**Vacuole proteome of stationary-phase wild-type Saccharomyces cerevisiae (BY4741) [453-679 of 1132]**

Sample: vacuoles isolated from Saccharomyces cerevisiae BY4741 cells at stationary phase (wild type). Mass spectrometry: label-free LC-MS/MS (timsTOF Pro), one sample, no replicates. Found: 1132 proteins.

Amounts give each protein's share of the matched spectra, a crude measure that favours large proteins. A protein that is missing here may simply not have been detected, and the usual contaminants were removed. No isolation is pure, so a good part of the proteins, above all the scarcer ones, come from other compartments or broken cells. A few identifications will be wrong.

{"rank": 453, "gene": "CMD1", "name": "Calmodulin", "share (ppm)": 620}
{"rank": 454, "gene": "HMG1", "name": "3-hydroxy-3-methylglutaryl-coenzyme A reductase 1", "share (ppm)": 620}
{"rank": 455, "gene": "RAV2", "name": "Regulator of V-ATPase in vacuolar membrane protein 2", "share (ppm)": 620}
{"rank": 456, "gene": "RPL36A", "name": "Large ribosomal subunit protein eL36A", "share (ppm)": 620}
{"rank": 457, "gene": "YDR341C", "name": "Arginine--tRNA ligase, cytoplasmic", "share (ppm)": 620}
{"rank": 458, "gene": "FMP52", "name": "Protein FMP52, mitochondrial", "share (ppm)": 620}
{"rank": 459, "gene": "OST1", "name": "Dolichyl-diphosphooligosaccharide--protein glycosyltransferase subunit 1", "share (ppm)": 620}
{"rank": 460, "gene": "PEX14", "name": "Peroxisomal membrane protein PEX14", "share (ppm)": 620}
{"rank": 461, "gene": "TIF1", "name": "ATP-dependent RNA helicase eIF4A", "share (ppm)": 620}
{"rank": 462, "gene": "RPL31A", "name": "Large ribosomal subunit protein eL31A", "share (ppm)": 620}
{"rank": 463, "gene": "VBA1", "name": "Vacuolar basic amino acid transporter 1", "share (ppm)": 620}
{"rank": 464, "gene": "MIA40", "name": "Mitochondrial intermembrane space import and assembly protein 40", "share (ppm)": 620}
{"rank": 465, "gene": "RPS4B", "name": "Small ribosomal subunit protein eS4B", "share (ppm)": 620}
{"rank": 466, "gene": "SYG1", "name": "Protein SYG1", "share (ppm)": 620}
{"rank": 467, "gene": "MES1", "name": "Methionine--tRNA ligase, cytoplasmic", "share (ppm)": 620}
{"rank": 468, "gene": "OLE1", "name": "Acyl-CoA desaturase 1", "share (ppm)": 620}
{"rank": 469, "gene": "ALE1", "name": "Lysophospholipid acyltransferase", "share (ppm)": 620}
{"rank": 470, "gene": "EXG2", "name": "Glucan 1,3-beta-glucosidase 2", "share (ppm)": 620}
{"rank": 471, "gene": "EMC2", "name": "ER membrane protein complex subunit 2", "share (ppm)": 620}
{"rank": 472, "gene": "NIP1", "name": "Eukaryotic translation initiation factor 3 subunit C", "share (ppm)": 620}
{"rank": 473, "gene": "PRE7", "name": "Proteasome subunit beta type-6", "share (ppm)": 620}
{"rank": 474, "gene": "TPS2", "name": "Trehalose-phosphatase", "share (ppm)": 620}
{"rank": 475, "gene": "ESS1", "name": "Peptidyl-prolyl cis-trans isomerase ESS1", "share (ppm)": 620}
{"rank": 476, "gene": "FRS1", "name": "Phenylalanine--tRNA ligase beta subunit", "share (ppm)": 620}
{"rank": 477, "gene": "ATH1", "name": "Periplasmic acid trehalase ATH1", "share (ppm)": 620}
{"rank": 478, "gene": "PRD1", "name": "Saccharolysin", "share (ppm)": 620}
{"rank": 479, "gene": "RPS22A", "name": "Small ribosomal subunit protein uS8A", "share (ppm)": 620}
{"rank": 480, "gene": "RPS12", "name": "Small ribosomal subunit protein eS12", "share (ppm)": 620}
{"rank": 481, "gene": "COF1", "name": "Cofilin", "share (ppm)": 620}
{"rank": 482, "gene": "GCD11", "name": "Eukaryotic translation initiation factor 2 subunit gamma", "share (ppm)": 620}
{"rank": 483, "gene": "SRC1", "name": "Inner nuclear membrane protein SRC1", "share (ppm)": 620}
{"rank": 484, "gene": "YNK1", "name": "Nucleoside diphosphate kinase", "share (ppm)": 620}
{"rank": 485, "gene": "HHF1", "name": "Histone H4", "share (ppm)": 620}
{"rank": 486, "gene": "ETR1", "name": "Enoyl-[acyl-carrier-protein] reductase, mitochondrial", "share (ppm)": 620}
{"rank": 487, "gene": "SRV2", "name": "Adenylyl cyclase-associated protein", "share (ppm)": 620}
{"rank": 488, "gene": "BAT1", "name": "Branched-chain-amino-acid aminotransferase, mitochondrial", "share (ppm)": 620}
{"rank": 489, "gene": "YGL082W", "name": "Uncharacterized protein YGL082W", "share (ppm)": 620}
{"rank": 490, "gene": "RPS24A", "name": "Small ribosomal subunit protein eS24A", "share (ppm)": 620}
{"rank": 491, "gene": "TRX1", "name": "Thioredoxin-1", "share (ppm)": 620}
{"rank": 492, "gene": "LCB2", "name": "Serine palmitoyltransferase 2", "share (ppm)": 620}
{"rank": 493, "gene": "MCK1", "name": "Protein kinase MCK1", "share (ppm)": 620}
{"rank": 494, "gene": "LYS12", "name": "Homoisocitrate dehydrogenase, mitochondrial", "share (ppm)": 620}
{"rank": 495, "gene": "RPS19A", "name": "Small ribosomal subunit protein eS19A", "share (ppm)": 620}
{"rank": 496, "gene": "SES1", "name": "Serine--tRNA ligase, cytoplasmic", "share (ppm)": 620}
{"rank": 497, "gene": "SSE2", "name": "Heat shock protein homolog SSE2", "share (ppm)": 620}
{"rank": 498, "gene": "AVT3", "name": "Vacuolar amino acid transporter 3", "share (ppm)": 620}
{"rank": 499, "gene": "GOR1", "name": "Glyoxylate reductase 1", "share (ppm)": 620}
{"rank": 500, "gene": "LAP2", "name": "Leucine aminopeptidase 2", "share (ppm)": 620}
{"rank": 501, "gene": "RPL33A", "name": "Large ribosomal subunit protein eL33A", "share (ppm)": 620}
{"rank": 502, "gene": "YRO2", "name": "Protein YRO2", "share (ppm)": 620}
{"rank": 503, "gene": "RPS9B", "name": "Small ribosomal subunit protein uS4B", "share (ppm)": 620}
{"rank": 504, "gene": "BGL2", "name": "Glucan 1,3-beta-glucosidase", "share (ppm)": 620}
{"rank": 505, "gene": "YGR266W", "name": "Uncharacterized protein YGR266W", "share (ppm)": 550}
{"rank": 506, "gene": "RDL1", "name": "Thiosulfate:glutathione sulfurtransferase", "share (ppm)": 550}
{"rank": 507, "gene": "STH1", "name": "Nuclear protein STH1/NPS1", "share (ppm)": 550}
{"rank": 508, "gene": "EPS1", "name": "ER-retained PMA1-suppressing protein 1", "share (ppm)": 550}
{"rank": 509, "gene": "ERG20", "name": "Farnesyl pyrophosphate synthase", "share (ppm)": 550}
{"rank": 510, "gene": "CIT2", "name": "Citrate synthase, peroxisomal", "share (ppm)": 550}
{"rank": 511, "gene": "EMI2", "name": "Putative glucokinase-2", "share (ppm)": 550}
{"rank": 512, "gene": "LSC1", "name": "Succinate--CoA ligase [ADP-forming] subunit alpha, mitochondrial", "share (ppm)": 550}
{"rank": 513, "gene": "YPR1", "name": "Aldehyde reductase YPR1", "share (ppm)": 550}
{"rank": 514, "gene": "AMD1", "name": "AMP deaminase", "share (ppm)": 550}
{"rank": 515, "gene": "RHO5", "name": "GTP-binding protein RHO5", "share (ppm)": 550}
{"rank": 516, "gene": "GLT1", "name": "Glutamate synthase [NADH]", "share (ppm)": 550}
{"rank": 517, "gene": "MNS1", "name": "Endoplasmic reticulum mannosyl-oligosaccharide 1,2-alpha-mannosidase", "share (ppm)": 550}
{"rank": 518, "gene": "DPP1", "name": "Diacylglycerol pyrophosphate phosphatase 1", "share (ppm)": 550}
{"rank": 519, "gene": "RPS23A", "name": "Small ribosomal subunit protein uS12A", "share (ppm)": 550}
{"rank": 520, "gene": "RPL28", "name": "Large ribosomal subunit protein uL15", "share (ppm)": 550}
{"rank": 521, "gene": "NSR1", "name": "Nuclear localization sequence-binding protein", "share (ppm)": 550}
{"rank": 522, "gene": "RPL15A", "name": "Large ribosomal subunit protein eL15A", "share (ppm)": 550}
{"rank": 523, "gene": "MNN11", "name": "Probable alpha-1,6-mannosyltransferase MNN11", "share (ppm)": 550}
{"rank": 524, "gene": "TCO89", "name": "Target of rapamycin complex 1 subunit TCO89", "share (ppm)": 550}
{"rank": 525, "gene": "GSP1", "name": "GTP-binding nuclear protein GSP1/CNR1", "share (ppm)": 550}
{"rank": 526, "gene": "LYS9", "name": "Saccharopine dehydrogenase [NADP(+), L-glutamate-forming]", "share (ppm)": 550}
{"rank": 527, "gene": "PGC1", "name": "Phosphatidylglycerol phospholipase C", "share (ppm)": 550}
{"rank": 528, "gene": "SEH1", "name": "Nucleoporin SEH1", "share (ppm)": 550}
{"rank": 529, "gene": "OSM1", "name": "Fumarate reductase 2", "share (ppm)": 550}
{"rank": 530, "gene": "KTR1", "name": "Alpha-1,2 mannosyltransferase KTR1", "share (ppm)": 550}
{"rank": 531, "gene": "COX5A", "name": "Cytochrome c oxidase subunit 5A, mitochondrial", "share (ppm)": 550}
{"rank": 532, "gene": "YIM1", "name": "Protein YIM1", "share (ppm)": 550}
{"rank": 533, "gene": "RPL19A", "name": "Large ribosomal subunit protein eL19A", "share (ppm)": 550}
{"rank": 534, "gene": "RPL11A", "name": "Large ribosomal subunit protein uL5A", "share (ppm)": 550}
{"rank": 535, "gene": "VAC14", "name": "Vacuole morphology and inheritance protein 14", "share (ppm)": 550}
{"rank": 536, "gene": "VCX1", "name": "Vacuolar calcium ion transporter", "share (ppm)": 550}
{"rank": 537, "gene": "NOP2", "name": "25S rRNA (cytosine(2870)-C(5))-methyltransferase", "share (ppm)": 550}
{"rank": 538, "gene": "CYM1", "name": "Presequence protease, mitochondrial", "share (ppm)": 550}
{"rank": 539, "gene": "DNF1", "name": "Phospholipid-transporting ATPase DNF1", "share (ppm)": 550}
{"rank": 540, "gene": "RPL9A", "name": "Large ribosomal subunit protein uL6A", "share (ppm)": 550}
{"rank": 541, "gene": "ALG11", "name": "GDP-Man:Man(3)GlcNAc(2)-PP-Dol alpha-1,2-mannosyltransferase", "share (ppm)": 550}
{"rank": 542, "gene": "TY1B-DR6", "name": "Transposon Ty1-DR6 Gag-Pol polyprotein", "share (ppm)": 550}
{"rank": 543, "gene": "ANR2", "name": "Uncharacterized protein ANR2", "share (ppm)": 550}
{"rank": 544, "gene": "PDR12", "name": "ATP-dependent permease PDR12", "share (ppm)": 550}
{"rank": 545, "gene": "YLR173W", "name": "Putative uncharacterized protein YLR173W", "share (ppm)": 550}
{"rank": 546, "gene": "CDC33", "name": "Eukaryotic translation initiation factor 4E", "share (ppm)": 550}
{"rank": 547, "gene": "ANP1", "name": "Mannan polymerase II complex ANP1 subunit", "share (ppm)": 550}
{"rank": 548, "gene": "AGX1", "name": "Alanine--glyoxylate aminotransferase 1", "share (ppm)": 550}
{"rank": 549, "gene": "AVT7", "name": "Vacuolar amino acid transporter 7", "share (ppm)": 550}
{"rank": 550, "gene": "SGT2", "name": "Small glutamine-rich tetratricopeptide repeat-containing protein 2", "share (ppm)": 550}
{"rank": 551, "gene": "HMF1", "name": "Protein HMF1", "share (ppm)": 550}
{"rank": 552, "gene": "TGL4", "name": "Triacylglycerol lipase 4", "share (ppm)": 550}
{"rank": 553, "gene": "SLC1", "name": "1-acyl-sn-glycerol-3-phosphate acyltransferase", "share (ppm)": 550}
{"rank": 554, "gene": "RPL5", "name": "Large ribosomal subunit protein uL18", "share (ppm)": 550}
{"rank": 555, "gene": "MRP8", "name": "Uncharacterized protein MRP8", "share (ppm)": 550}
{"rank": 556, "gene": "EMP47", "name": "Protein EMP47", "share (ppm)": 550}
{"rank": 557, "gene": "GTB1", "name": "Glucosidase 2 subunit beta", "share (ppm)": 550}
{"rank": 558, "gene": "RSC8", "name": "Chromatin structure-remodeling complex protein RSC8", "share (ppm)": 550}
{"rank": 559, "gene": "RPL25", "name": "Large ribosomal subunit protein uL23", "share (ppm)": 550}
{"rank": 560, "gene": "ABF2", "name": "ARS-binding factor 2, mitochondrial", "share (ppm)": 550}
{"rank": 561, "gene": "ILV2", "name": "Acetolactate synthase catalytic subunit, mitochondrial", "share (ppm)": 550}
{"rank": 562, "gene": "COP1", "name": "Coatomer subunit alpha", "share (ppm)": 550}
{"rank": 563, "gene": "GRX5", "name": "Monothiol glutaredoxin-5, mitochondrial", "share (ppm)": 550}
{"rank": 564, "gene": "NYV1", "name": "Vacuolar v-SNARE NYV1", "share (ppm)": 550}
{"rank": 565, "gene": "MCR1", "name": "NADH-cytochrome b5 reductase 2", "share (ppm)": 550}
{"rank": 566, "gene": "RPL6B", "name": "Large ribosomal subunit protein eL6B", "share (ppm)": 480}
{"rank": 567, "gene": "RPL13A", "name": "Large ribosomal subunit protein eL13A", "share (ppm)": 480}
{"rank": 568, "gene": "REE1", "name": "Regulation of enolase protein 1", "share (ppm)": 480}
{"rank": 569, "gene": "TRX2", "name": "Thioredoxin-2", "share (ppm)": 480}
{"rank": 570, "gene": "RPL16B", "name": "Large ribosomal subunit protein uL13B", "share (ppm)": 480}
{"rank": 571, "gene": "OST3", "name": "Dolichyl-diphosphooligosaccharide--protein glycosyltransferase subunit 3", "share (ppm)": 480}
{"rank": 572, "gene": "FPR1", "name": "FK506-binding protein 1", "share (ppm)": 480}
{"rank": 573, "gene": "SCW4", "name": "Probable family 17 glucosidase SCW4", "share (ppm)": 480}
{"rank": 574, "gene": "RPL12A", "name": "Large ribosomal subunit protein uL11A", "share (ppm)": 480}
{"rank": 575, "gene": "ATG15", "name": "Putative lipase ATG15", "share (ppm)": 480}
{"rank": 576, "gene": "SSO1", "name": "Protein SSO1", "share (ppm)": 480}
{"rank": 577, "gene": "YHR138C", "name": "Uncharacterized protein YHR138C", "share (ppm)": 480}
{"rank": 578, "gene": "SOD2", "name": "Superoxide dismutase [Mn], mitochondrial", "share (ppm)": 480}
{"rank": 579, "gene": "RPS13", "name": "Small ribosomal subunit protein uS15", "share (ppm)": 480}
{"rank": 580, "gene": "MDY2", "name": "Ubiquitin-like protein MDY2", "share (ppm)": 480}
{"rank": 581, "gene": "YPT10", "name": "GTP-binding protein YPT10", "share (ppm)": 480}
{"rank": 582, "gene": "PHB2", "name": "Prohibitin-2", "share (ppm)": 480}
{"rank": 583, "gene": "MPD2", "name": "Protein disulfide isomerase MPD2", "share (ppm)": 480}
{"rank": 584, "gene": "TSC13", "name": "Very-long-chain enoyl-CoA reductase", "share (ppm)": 480}
{"rank": 585, "gene": "GAS5", "name": "1,3-beta-glucanosyltransferase GAS5", "share (ppm)": 480}
{"rank": 586, "gene": "ARC1", "name": "tRNA-aminoacylation cofactor ARC1", "share (ppm)": 480}
{"rank": 587, "gene": "NAT3", "name": "N-terminal acetyltransferase B complex catalytic subunit NAT3", "share (ppm)": 480}
{"rank": 588, "gene": "TSC10", "name": "3-ketodihydrosphingosine reductase TSC10", "share (ppm)": 480}
{"rank": 589, "gene": "MPM1", "name": "Mitochondrial peculiar membrane protein 1", "share (ppm)": 480}
{"rank": 590, "gene": "PGM1", "name": "Phosphoglucomutase 1", "share (ppm)": 480}
{"rank": 591, "gene": "HIS1", "name": "ATP phosphoribosyltransferase", "share (ppm)": 480}
{"rank": 592, "gene": "RPL26A", "name": "Large ribosomal subunit protein uL24A", "share (ppm)": 480}
{"rank": 593, "gene": "TPS1", "name": "Alpha,alpha-trehalose-phosphate synthase [UDP-forming] 56 kDa subunit", "share (ppm)": 480}
{"rank": 594, "gene": "GCV1", "name": "Aminomethyltransferase, mitochondrial", "share (ppm)": 480}
{"rank": 595, "gene": "PEX25", "name": "Peroxisomal membrane protein PEX25", "share (ppm)": 480}
{"rank": 596, "gene": "ERG13", "name": "Hydroxymethylglutaryl-CoA synthase", "share (ppm)": 480}
{"rank": 597, "gene": "YPT52", "name": "GTP-binding protein YPT52", "share (ppm)": 480}
{"rank": 598, "gene": "TEF4", "name": "Elongation factor 1-gamma 2", "share (ppm)": 480}
{"rank": 599, "gene": "YDL124W", "name": "NADPH-dependent alpha-keto amide reductase", "share (ppm)": 480}
{"rank": 600, "gene": "YKL100C", "name": "Probable intramembrane protease YKL100C", "share (ppm)": 480}
{"rank": 601, "gene": "ERG1", "name": "Squalene epoxidase ERG1", "share (ppm)": 480}
{"rank": 602, "gene": "YHB1", "name": "Flavohemoprotein", "share (ppm)": 480}
{"rank": 603, "gene": "KRS1", "name": "Lysine--tRNA ligase, cytoplasmic", "share (ppm)": 480}
{"rank": 604, "gene": "ALG9", "name": "Alpha-1,2-mannosyltransferase ALG9", "share (ppm)": 480}
{"rank": 605, "gene": "RAS1", "name": "Ras-like protein 1", "share (ppm)": 480}
{"rank": 606, "gene": "VPS8", "name": "Vacuolar protein sorting-associated protein 8", "share (ppm)": 480}
{"rank": 607, "gene": "UIP4", "name": "ULP1-interacting protein 4", "share (ppm)": 480}
{"rank": 608, "gene": "STV1", "name": "V-type proton ATPase subunit a, Golgi isoform", "share (ppm)": 480}
{"rank": 609, "gene": "MTC1", "name": "Maintenance of telomere capping protein 1", "share (ppm)": 480}
{"rank": 610, "gene": "NUM1", "name": "Nuclear migration protein NUM1", "share (ppm)": 480}
{"rank": 611, "gene": "NTE1", "name": "Lysophospholipase NTE1", "share (ppm)": 480}
{"rank": 612, "gene": "YNL134C", "name": "Uncharacterized protein YNL134C", "share (ppm)": 480}
{"rank": 613, "gene": "FRD1", "name": "Fumarate reductase 1", "share (ppm)": 480}
{"rank": 614, "gene": "ENV7", "name": "Serine/threonine-protein kinase ENV7", "share (ppm)": 480}
{"rank": 615, "gene": "CYB2", "name": "L-lactate dehydrogenase (cytochrome)", "share (ppm)": 480}
{"rank": 616, "gene": "FMP27", "name": "Protein FMP27, mitochondrial", "share (ppm)": 480}
{"rank": 617, "gene": "CBF5", "name": "H/ACA ribonucleoprotein complex subunit CBF5", "share (ppm)": 480}
{"rank": 618, "gene": "YCK2", "name": "Casein kinase I homolog 2", "share (ppm)": 480}
{"rank": 619, "gene": "GUT2", "name": "Glycerol-3-phosphate dehydrogenase, mitochondrial", "share (ppm)": 480}
{"rank": 620, "gene": "ERG11", "name": "Lanosterol 14-alpha demethylase CYP51", "share (ppm)": 480}
{"rank": 621, "gene": "GPA1", "name": "Guanine nucleotide-binding protein alpha-1 subunit", "share (ppm)": 480}
{"rank": 622, "gene": "DCS1", "name": "m7GpppX diphosphatase", "share (ppm)": 480}
{"rank": 623, "gene": "PUT2", "name": "Delta-1-pyrroline-5-carboxylate dehydrogenase, mitochondrial", "share (ppm)": 480}
{"rank": 624, "gene": "MIS1", "name": "C-1-tetrahydrofolate synthase, mitochondrial", "share (ppm)": 480}
{"rank": 625, "gene": "OSH2", "name": "Oxysterol-binding protein homolog 2", "share (ppm)": 480}
{"rank": 626, "gene": "ACS2", "name": "Acetyl-coenzyme A synthetase 2", "share (ppm)": 480}
{"rank": 627, "gene": "SEC27", "name": "Coatomer subunit beta'", "share (ppm)": 480}
{"rank": 628, "gene": "MYO5", "name": "Myosin-5", "share (ppm)": 480}
{"rank": 629, "gene": "CDC3", "name": "Cell division control protein 3", "share (ppm)": 480}
{"rank": 630, "gene": "GCV2", "name": "Glycine dehydrogenase (decarboxylating), mitochondrial", "share (ppm)": 480}
{"rank": 631, "gene": "PYC2", "name": "Pyruvate carboxylase 2", "share (ppm)": 480}
{"rank": 632, "gene": "ADE12", "name": "Adenylosuccinate synthetase", "share (ppm)": 480}
{"rank": 633, "gene": "MLP1", "name": "Protein MLP1", "share (ppm)": 480}
{"rank": 634, "gene": "PGA3", "name": "Plasma membrane-associated coenzyme Q6 reductase PGA3", "share (ppm)": 480}
{"rank": 635, "gene": "CRN1", "name": "Coronin-like protein", "share (ppm)": 480}
{"rank": 636, "gene": "LEU4", "name": "2-isopropylmalate synthase", "share (ppm)": 480}
{"rank": 637, "gene": "YLR225C", "name": "Uncharacterized SVF1-like protein YLR225C", "share (ppm)": 480}
{"rank": 638, "gene": "ARP9", "name": "Actin-like protein ARP9", "share (ppm)": 480}
{"rank": 639, "gene": "PEX30", "name": "Peroxisomal membrane protein PEX30", "share (ppm)": 480}
{"rank": 640, "gene": "IML1", "name": "Vacuolar membrane-associated protein IML1", "share (ppm)": 480}
{"rank": 641, "gene": "ISW1", "name": "ISWI chromatin-remodeling complex ATPase ISW1", "share (ppm)": 480}
{"rank": 642, "gene": "PIM1", "name": "Lon protease homolog, mitochondrial", "share (ppm)": 480}
{"rank": 643, "gene": "RBL2", "name": "Tubulin-specific chaperone A", "share (ppm)": 410}
{"rank": 644, "gene": "VLD1", "name": "Vacuole localized DSC protein 1", "share (ppm)": 410}
{"rank": 645, "gene": "CST26", "name": "2-acyl-1-lysophosphatidylinositol acyltransferase", "share (ppm)": 410}
{"rank": 646, "gene": "TIP20", "name": "Protein transport protein TIP20", "share (ppm)": 410}
{"rank": 647, "gene": "YMR209C", "name": "Uncharacterized protein YMR209C", "share (ppm)": 410}
{"rank": 648, "gene": "YGR130C", "name": "Uncharacterized protein YGR130C", "share (ppm)": 410}
{"rank": 649, "gene": "AIM17", "name": "Probable oxidoreductase AIM17", "share (ppm)": 410}
{"rank": 650, "gene": "CHO2", "name": "Phosphatidylethanolamine N-methyltransferase", "share (ppm)": 410}
{"rank": 651, "gene": "PBR1", "name": "Uncharacterized oxidoreductase YNL181W", "share (ppm)": 410}
{"rank": 652, "gene": "SSH1", "name": "Sec sixty-one protein homolog", "share (ppm)": 410}
{"rank": 653, "gene": "GET2", "name": "Golgi to ER traffic protein 2", "share (ppm)": 410}
{"rank": 654, "gene": "CAJ1", "name": "Protein CAJ1", "share (ppm)": 410}
{"rank": 655, "gene": "HMO1", "name": "High mobility group protein 1", "share (ppm)": 410}
{"rank": 656, "gene": "TUP1", "name": "General transcriptional corepressor TUP1", "share (ppm)": 410}
{"rank": 657, "gene": "SCJ1", "name": "DnaJ-related protein SCJ1", "share (ppm)": 410}
{"rank": 658, "gene": "MNN9", "name": "Mannan polymerase complexes subunit MNN9", "share (ppm)": 410}
{"rank": 659, "gene": "TPM2", "name": "Tropomyosin-2", "share (ppm)": 410}
{"rank": 660, "gene": "HPT1", "name": "Hypoxanthine-guanine phosphoribosyltransferase", "share (ppm)": 410}
{"rank": 661, "gene": "CDC11", "name": "Cell division control protein 11", "share (ppm)": 410}
{"rank": 662, "gene": "SEC20", "name": "Protein transport protein SEC20", "share (ppm)": 410}
{"rank": 663, "gene": "UBP1", "name": "Ubiquitin carboxyl-terminal hydrolase 1", "share (ppm)": 410}
{"rank": 664, "gene": "AIM41", "name": "Altered inheritance of mitochondria protein 41, mitochondrial", "share (ppm)": 410}
{"rank": 665, "gene": "ALG2", "name": "Alpha-1,3/1,6-mannosyltransferase ALG2", "share (ppm)": 410}
{"rank": 666, "gene": "STM1", "name": "Suppressor protein STM1", "share (ppm)": 410}
{"rank": 667, "gene": "GPD1", "name": "Glycerol-3-phosphate dehydrogenase [NAD(+)] 1", "share (ppm)": 410}
{"rank": 668, "gene": "ERG26", "name": "Sterol-4-alpha-carboxylate 3-dehydrogenase ERG26, decarboxylating", "share (ppm)": 410}
{"rank": 669, "gene": "GRX4", "name": "Monothiol glutaredoxin-4", "share (ppm)": 410}
{"rank": 670, "gene": "FPR3", "name": "Peptidyl-prolyl cis-trans isomerase", "share (ppm)": 410}
{"rank": 671, "gene": "DSL1", "name": "Protein transport protein DSL1", "share (ppm)": 410}
{"rank": 672, "gene": "YLR001C", "name": "FAS1 domain-containing protein YLR001C", "share (ppm)": 410}
{"rank": 673, "gene": "RPL10", "name": "Large ribosomal subunit protein uL16", "share (ppm)": 410}
{"rank": 674, "gene": "NUP53", "name": "Nucleoporin NUP53", "share (ppm)": 410}
{"rank": 675, "gene": "LOA1", "name": "Lysophosphatidic acid:oleoyl-CoA acyltransferase 1", "share (ppm)": 410}
{"rank": 676, "gene": "OSH6", "name": "Oxysterol-binding protein homolog 6", "share (ppm)": 410}
{"rank": 677, "gene": "GPI17", "name": "GPI transamidase component GPI17", "share (ppm)": 410}
{"rank": 678, "gene": "AST1", "name": "Protein AST1", "share (ppm)": 410}
{"rank": 679, "gene": "HOC1", "name": "Putative glycosyltransferase HOC1", "share (ppm)": 410}